**Tc00.1047053503929.10 (H(+)-transporting two-sector ATPase) in Trypanosoma cruzi**

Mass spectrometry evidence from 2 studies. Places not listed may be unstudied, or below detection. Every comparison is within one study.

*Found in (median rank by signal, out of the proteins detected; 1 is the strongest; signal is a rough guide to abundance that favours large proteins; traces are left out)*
- epimastigotes: no. 480 of 7500 (1 study)
- amastigotes: no. 390 of 4700 (1 study)
- trypomastigotes: no. 370 of 3400 (1 study)
- cultured cells: no. 430 of 1900 (1 study)
- cultured cells: no. 680 of 1900 (1 study)